ZEAMMB73_Zm00001d021445 (60S ribosomal protein L14-1), Zea mays

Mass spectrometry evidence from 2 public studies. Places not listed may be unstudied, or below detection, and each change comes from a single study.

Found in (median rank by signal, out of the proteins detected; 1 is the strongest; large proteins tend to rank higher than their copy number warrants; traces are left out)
leaf | no. 400 of 1700 (1 study)

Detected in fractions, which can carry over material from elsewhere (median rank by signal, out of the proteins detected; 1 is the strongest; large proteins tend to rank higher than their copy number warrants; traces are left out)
root, soluble fraction | no. 140 of 1100 (1 study)

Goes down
water stress vs well-watered — leaves of drought-sensitive popcorn inbred line L61 (Zea mays var. everta) — 2.9-fold (n=3)